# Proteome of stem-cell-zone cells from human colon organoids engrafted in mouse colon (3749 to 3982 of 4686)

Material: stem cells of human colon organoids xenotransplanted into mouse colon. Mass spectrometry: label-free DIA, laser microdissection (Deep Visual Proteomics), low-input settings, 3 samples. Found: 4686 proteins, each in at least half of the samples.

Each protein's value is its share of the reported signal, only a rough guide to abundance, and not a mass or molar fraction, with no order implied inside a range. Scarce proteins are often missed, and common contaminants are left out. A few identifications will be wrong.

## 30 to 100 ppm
- Angio-associated migratory cell protein (AAMP) [Q13685]
- Histo-blood group ABO system transferase (ABO) [P16442]
- Actin-related protein 5 (ACTR5) [Q9H9F9]
- Methylthioribulose-1-phosphate dehydratase (APIP) [Q96GX9]
- Autophagy-related protein 9A (ATG9A) [Q7Z3C6]
- Serine-protein kinase ATM (ATM) [Q13315]
- Calcium-transporting ATPase type 2C member 1 (ATP2C1) [P98194]
- Lipid droplet-regulating VLDL assembly factor AUP1 (AUP1) [Q9Y679]
- E3 ubiquitin-protein ligase CBL-C (CBLC) [Q9ULV8]
- Coiled-coil domain-containing protein 50 (CCDC50) [Q8IVM0]
- Pre-mRNA-processing factor 17 (CDC40) [O60508]
- Cadherin-3 (CDH3) [P22223]
- Cytosolic iron-sulfur assembly component 2A (CIAO2A) [Q9H5X1]
- Cytosolic iron-sulfur assembly component 2B (CIAO2B) [Q9Y3D0]
- Cytosolic iron-sulfur assembly component 3 (CIAO3) [Q9H6Q4]
- COMM domain-containing protein 5 (COMMD5) [Q9GZQ3]
- Protein CREG1 (CREG1) [O75629]
- Cleavage stimulation factor subunit 2 tau variant (CSTF2T) [Q9H0L4]
- Dephospho-CoA kinase domain-containing protein (DCAKD) [Q8WVC6]
- Deoxycytidine kinase (DCK) [P27707]
- ATP-dependent RNA helicase DDX50 (DDX50) [Q9BQ39]
- Differentially expressed in FDCP 6 homolog (DEF6) [Q9H4E7]
- Dedicator of cytokinesis protein 1 (DOCK1) [Q14185]
- Enoyl-CoA hydratase domain-containing protein 2, mitochondrial (ECHDC2) [Q86YB7]
- ER membrane protein complex subunit 4 (EMC4) [Q5J8M3]
- Ephrin type-B receptor 4 (EPHB4) [P54760]
- Fermitin family homolog 3 (FERMT3) [Q86UX7]
- FYVE, RhoGEF and PH domain-containing protein 4 (FGD4) [Q96M96]
- Beta-galactosidase (GLB1) [P16278]
- Glucosamine 6-phosphate N-acetyltransferase (GNPNAT1) [Q96EK6]
- G-patch domain and KOW motifs-containing protein (GPKOW) [Q92917]
- Growth factor receptor-bound protein 7 (GRB7) [Q14451]
- General transcription factor 3C polypeptide 5 (GTF3C5) [Q9Y5Q8]
- Very-long-chain (3R)-3-hydroxyacyl-CoA dehydratase 2 (HACD2) [Q6Y1H2]
- 5'-deoxynucleotidase HDDC2 (HDDC2) [Q7Z4H3]
- HEAT repeat-containing protein 5B (HEATR5B) [Q9P2D3]
- E3 ubiquitin-protein ligase HECTD1 (HECTD1) [Q9ULT8]
- Adenosine 5'-monophosphoramidase HINT3 (HINT3) [Q9NQE9]
- Interferon regulatory factor 3 (IRF3) [Q14653]
- Influenza virus NS1A-binding protein (IVNS1ABP) [Q9Y6Y0]
- Keratinocyte-associated protein 3 (KRTCAP3) [Q53RY4]
- Alpha-2-macroglobulin receptor-associated protein (LRPAP1) [P30533]
- Protein MAK16 homolog (MAK16) [Q9BXY0]
- Mastermind-like protein 1 (MAML1) [Q92585]
- Mitogen-activated protein kinase kinase kinase 7 (MAP3K7) [O43318]
- Macrophage-stimulating protein receptor (MST1R) [Q04912]
- Unconventional myosin-XVB (MYO15B) [Q96JP2]
- Notchless protein homolog 1 (NLE1) [Q9NVX2]
- NEDD8 ultimate buster 1 (NUB1) [Q9Y5A7]
- Nucleoporin NUP188 (NUP188) [Q5SRE5]
- Oxidoreductase NAD-binding domain-containing protein 1 (OXNAD1) [Q96HP4]
- 3-oxoacyl-[acyl-carrier-protein] synthase, mitochondrial (OXSM) [Q9NWU1]
- Glucose 1,6-bisphosphate synthase (PGM2L1) [Q6PCE3]
- Phosphorylase b kinase gamma catalytic chain, liver/testis isoform (PHKG2) [P15735]
- Pleckstrin homology domain-containing family A member 1 (PLEKHA1) [Q9HB21]
- GDP-fucose protein O-fucosyltransferase 1 (POFUT1) [Q9H488]
- Liprin-beta-1 (PPFIBP1) [Q86W92]
- Peptidyl-prolyl cis-trans isomerase-like 4 (PPIL4) [Q8WUA2]
- Serine/threonine-protein phosphatase 4 regulatory subunit 2 (PPP4R2) [Q9NY27]
- Interferon-inducible double-stranded RNA-dependent protein kinase activator A (PRKRA) [O75569]
- Proline-serine-threonine phosphatase-interacting protein 2 (PSTPIP2) [Q9H939]
- Peptidyl-tRNA hydrolase 2, mitochondrial (PTRH2) [Q9Y3E5]
- Geranylgeranyl transferase type-2 subunit beta (RABGGTB) [P53611]
- RNA binding protein fox-1 homolog 2 (RBFOX2) [O43251]
- Proto-oncogene c-Rel (REL) [Q04864]
- Ribulose-phosphate 3-epimerase (RPE) [Q96AT9]
- Arginine/serine-rich coiled-coil protein 2 (RSRC2) [Q7L4I2]
- Serine dehydratase-like (SDSL) [Q96GA7]
- Semenogelin-2 (SEMG2) [Q02383]
- Septin-10 (SEPTIN10) [Q9P0V9]
- Pre-mRNA-splicing factor SLU7 (SLU7) [O95391]
- Mothers against decapentaplegic homolog 2 (SMAD2) [Q15796]
- Mothers against decapentaplegic homolog 5 (SMAD5) [Q99717]
- Sorbin and SH3 domain-containing protein 1 (SORBS1) [Q9BX66]
- Spondin-1 (SPON1) [Q9HCB6]
- Signal transducing adapter molecule 1 (STAM) [Q92783]
- Sulfotransferase 2B1 (SULT2B1) [O00204]
- Surfeit locus protein 1 (SURF1) [Q15526]
- Synaptotagmin-like protein 1 (SYTL1) [Q8IYJ3]
- SUZ RNA-binding domain-containing (SZRD1) [Q7Z422]
- THO complex subunit 1 (THOC1) [Q96FV9]
- Transmembrane 9 superfamily member 1 (TM9SF1) [O15321]
- Transmembrane protein 192 (TMEM192) [Q8IY95]
- Transmembrane protein 209 (TMEM209) [Q96SK2]
- Activating signal cointegrator 1 (TRIP4) [Q15650]
- Ubiquitin-like modifier-activating enzyme 7 (UBA7) [P41226]
- Ubiquitin-associated domain-containing protein 2 (UBAC2) [Q8NBM4]
- U3 small nucleolar RNA-associated protein 18 homolog (UTP18) [Q9Y5J1]
- Small subunit processome component 20 homolog (UTP20) [O75691]
- Vesicle-associated membrane protein 7 (VAMP7) [P51809]
- Deubiquitinating protein VCPIP1 (VCPIP1) [Q96JH7]
- Vacuole membrane protein 1 (VMP1) [Q96GC9]
- Zinc finger CCHC domain-containing protein 8 (ZCCHC8) [Q6NZY4]

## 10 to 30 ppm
- Lysophosphatidic acid phosphatase type 6 (ACP6) [Q9NPH0]
- Disintegrin and metalloproteinase domain-containing protein 9 (ADAM9) [Q13443]
- A-kinase anchor protein 17A (AKAP17A) [Q02040]
- tRNA endonuclease ANKZF1 (ANKZF1) [Q9H8Y5]
- Rho GTPase-activating protein 5 (ARHGAP5) [Q13017]
- AT-rich interactive domain-containing protein 1B (ARID1B) [Q8NFD5]
- ADP-ribosylation factor-like protein 6-interacting protein 4 (ARL6IP4) [Q66PJ3]
- Damage-control phosphatase ARMT1 (ARMT1) [Q9H993]
- Renin receptor (ATP6AP2) [O75787]
- UPF0488 protein C8orf33 (C8orf33) [Q9H7E9]
- Caspase-8 (CASP8) [Q14790]
- CUB domain-containing protein 1 (CDCP1) [Q9H5V8]
- Cap-specific mRNA (nucleoside-2'-O-)-methyltransferase 1 (CMTR1) [Q8N1G2]
- CCR4-NOT transcription complex subunit 3 (CNOT3) [O75175]
- CCR4-NOT transcription complex subunit 6-like (CNOT6L) [Q96LI5]
- RNA polymerase II subunit A C-terminal domain phosphatase (CTDP1) [Q9Y5B0]
- CTP synthase 2 (CTPS2) [Q9NRF8]
- ATP-dependent RNA helicase DDX24 (DDX24) [Q9GZR7]
- ATP-dependent RNA helicase DHX29 (DHX29) [Q7Z478]
- ATP-dependent RNA helicase DHX8 (DHX8) [Q14562]
- ATP synthase subunit s, mitochondrial (DMAC2L) [Q99766]
- DNA methyltransferase 1-associated protein 1 (DMAP1) [Q9NPF5]
- Dedicator of cytokinesis protein 5 (DOCK5) [Q9H7D0]
- Histone-lysine N-methyltransferase EHMT2 (EHMT2) [Q96KQ7]
- Etoposide-induced protein 2.4 homolog (EI24) [O14681]
- Very long chain fatty acid elongase 7 (ELOVL7) [A1L3X0]
- DNA excision repair protein ERCC-5 (ERCC5) [P28715]
- Transcription factor ETV6 (ETV6) [P41212]
- Exosome complex component RRP46 (EXOSC5) [Q9NQT4]
- Exosome complex component RRP45 (EXOSC9) [Q06265]
- Fumarylacetoacetase (FAH) [P16930]
- Oxaloacetate tautomerase FAHD2A, mitochondrial (FAHD2A) [Q96GK7]
- Protein FAM83F (FAM83F) [Q8NEG4]
- FERM, ARHGEF and pleckstrin domain-containing protein 2 (FARP2) [O94887]
- Phenylalanine--tRNA ligase, mitochondrial (FARS2) [O95363]
- Protocadherin Fat 1 (FAT1) [Q14517]
- L-fucose kinase (FCSK) [Q8N0W3]
- FLYWCH family member 2 (FLYWCH2) [Q96CP2]
- FERM domain-containing protein 8 (FRMD8) [Q9BZ67]
- RNA-binding protein FXR2 (FXR2) [P51116]
- D-glucuronyl C5-epimerase (GLCE) [O94923]
- mRNA export factor GLE1 (GLE1) [Q53GS7]
- Glutaredoxin-related protein 5, mitochondrial (GLRX5) [Q86SX6]
- Glucosamine-6-phosphate deaminase 2 (GNPDA2) [Q8TDQ7]
- GPN-loop GTPase 1 (GPN1) [Q9HCN4]
- 3-hydroxyanthranilate 3,4-dioxygenase (HAAO) [P46952]
- 2-hydroxyacyl-CoA lyase 1 (HACL1) [Q9UJ83]
- HCLS1-associated protein X-1 (HAX1) [O00165]
- HEAT repeat-containing protein 3 (HEATR3) [Q7Z4Q2]
- Protein HGH1 homolog (HGH1) [Q9BTY7]
- Biotin--protein ligase (HLCS) [P50747]
- Iron-sulfur cluster co-chaperone protein HscB (HSCB) [Q8IWL3]
- Heat shock 70 kDa protein 12A (HSPA12A) [O43301]
- Importin-13 (IPO13) [O94829]
- Immunity-related GTPase family Q protein (IRGQ) [Q8WZA9]
- Ketohexokinase (KHK) [P50053]
- Cell growth-regulating nucleolar protein (LYAR) [Q9NX58]
- Melanoma-associated antigen D2 (MAGED2) [Q9UNF1]
- Mitogen-activated protein kinase-binding protein 1 (MAPKBP1) [O60336]
- Methyl-CpG-binding domain protein 2 (MBD2) [Q9UBB5]
- Multiple coagulation factor deficiency protein 2 (MCFD2) [Q8NI22]
- Mitochondrial fission factor (MFF) [Q9GZY8]
- Protein MIX23 (MIX23) [Q4VC31]
- Protein MON2 homolog (MON2) [Q7Z3U7]
- M-phase phosphoprotein 6 (MPHOSPH6) [Q99547]
- Large ribosomal subunit protein uL14m (MRPL14) [Q6P1L8]
- Large ribosomal subunit protein uL2m (MRPL2) [Q5T653]
- DNA mismatch repair protein Msh3 (MSH3) [P20585]
- NADH-ubiquinone oxidoreductase chain 2 (MT-ND2) [P03891]
- Mitochondrial ribosome-associated GTPase 1 (MTG1) [Q9BT17]
- Unconventional myosin-Ig (MYO1G) [B0I1T2]
- Condensin-2 complex subunit D3 (NCAPD3) [P42695]
- Nicotinamide/nicotinic acid mononucleotide adenylyltransferase 1 (NMNAT1) [Q9HAN9]
- U3 small nucleolar RNA-associated protein NOL7 (NOL7) [Q9UMY1]
- 28S rRNA (cytosine-C(5))-methyltransferase (NSUN5) [Q96P11]
- PAX3- and PAX7-binding protein 1 (PAXBP1) [Q9Y5B6]
- Pterin-4-alpha-carbinolamine dehydratase 2 (PCBD2) [Q9H0N5]
- Peroxisomal biogenesis factor 19 (PEX19) [P40855]
- Putative phospholipase B-like 2 (PLBD2) [Q8NHP8]
- Pleckstrin-2 (PLEK2) [Q9NYT0]
- Plexin domain-containing protein 2 (PLXDC2) [Q6UX71]
- Pyridoxine-5'-phosphate oxidase (PNPO) [Q9NVS9]
- Protein O-glucosyltransferase 3 (POGLUT3) [Q7Z4H8]
- DNA polymerase epsilon subunit 3 (POLE3) [Q9NRF9]
- DNA-directed RNA polymerase III subunit RPC3 (POLR3C) [Q9BUI4]
- Neurabin-2 (PPP1R9B) [Q96SB3]
- Serine/threonine-protein phosphatase 2A 65 kDa regulatory subunit A beta isoform (PPP2R1B) [P30154]
- Protein regulator of cytokinesis 1 (PRC1) [O43663]
- Proteasome activator complex subunit 4 (PSME4) [Q14997]
- RalA-binding protein 1 (RALBP1) [Q15311]
- RNA guanine-N7 methyltransferase activating subunit (RAMAC) [Q9BTL3]
- RNA-binding protein 27 (RBM27) [Q9P2N5]
- RNA-binding protein 6 (RBM6) [P78332]
- RNA-binding protein 7 (RBM7) [Q9Y580]
- Rhophilin-2 (RHPN2) [Q8IUC4]
- Chaperone Ric-8A (RIC8A) [Q9NPQ8]
- Ribosomal oxygenase 1 (RIOX1) [Q9H6W3]
- Regulator of microtubule dynamics protein 2 (RMDN2) [Q96LZ7]
- Ribosome production factor 2 homolog (RPF2) [Q9H7B2]
- Active regulator of SIRT1 (RPS19BP1) [Q86WX3]
- Ras-related GTP-binding protein A (RRAGA) [Q7L523]
- Ras-responsive element-binding protein 1 (RREB1) [Q92766]
- Ribonucleoside-diphosphate reductase subunit M2 B (RRM2B) [Q7LG56]
- Ribosomal RNA processing protein 1 homolog B (RRP1B) [Q14684]
- SR-related and CTD-associated factor 8 (SCAF8) [Q9UPN6]
- Protein-associating with the carboxyl-terminal domain of ezrin (SCYL3) [Q8IZE3]
- Serpin B13 (SERPINB13) [Q9UIV8]
- Plasminogen activator inhibitor 2 (SERPINB2) [P05120]
- Serpin B9 (SERPINB9) [P50453]
- Small glutamine-rich tetratricopeptide repeat-containing protein alpha (SGTA) [O43765]
- Sedoheptulokinase (SHPK) [Q9UHJ6]
- NAD-dependent protein deacetylase sirtuin-3, mitochondrial (SIRT3) [Q9NTG7]
- Equilibrative nucleoside transporter 1 (SLC29A1) [Q99808]
- SPATS2-like protein (SPATS2L) [Q9NUQ6]
- Striatin-3 (STRN3) [Q13033]
- Transmembrane protein 238 (TMEM238) [C9JI98]
- Transmembrane protein 245 (TMEM245) [Q9H330]
- Transmembrane and ubiquitin-like domain-containing protein 1 (TMUB1) [Q9BVT8]
- TRAF2 and NCK-interacting protein kinase (TNIK) [Q9UKE5]
- Trinucleotide repeat-containing gene 18 protein (TNRC18) [O15417]
- Tensin-3 (TNS3) [Q68CZ2]
- Tumor protein D53 (TPD52L1) [Q16890]
- Trafficking protein particle complex subunit 12 (TRAPPC12) [Q8WVT3]
- Trafficking protein particle complex subunit 5 (TRAPPC5) [Q8IUR0]
- E3 ubiquitin-protein ligase TRIM32 (TRIM32) [Q13049]
- tRNA (guanine(26)-N(2))-dimethyltransferase (TRMT1) [Q9NXH9]
- Tetratricopeptide repeat protein 39A (TTC39A) [Q5SRH9]
- Tubulin beta-2B chain (TUBB2B) [Q9BVA1]
- Protein unc-13 homolog B (UNC13B) [O14795]
- Ubiquitin carboxyl-terminal hydrolase 8 (USP8) [P40818]
- WASH complex subunit 2A (WASHC2A) [Q641Q2]
- WASH complex subunit 5 (WASHC5) [Q12768]
- Wolframin (WFS1) [O76024]
- E3 ubiquitin-protein ligase XIAP (XIAP) [P98170]
- Exportin-5 (XPO5) [Q9HAV4]
- Xylulose kinase (XYLB) [O75191]
- Transcriptional coactivator YAP1 (YAP1) [P46937]
- Transcriptional repressor protein YY1 (YY1) [P25490]
- Zinc finger protein-like 1 (ZFPL1) [O95159]
- Zinc finger protein 318 (ZNF318) [Q5VUA4]
- Cytoplasmic 60S subunit biogenesis factor ZNF622 (ZNF622) [Q969S3]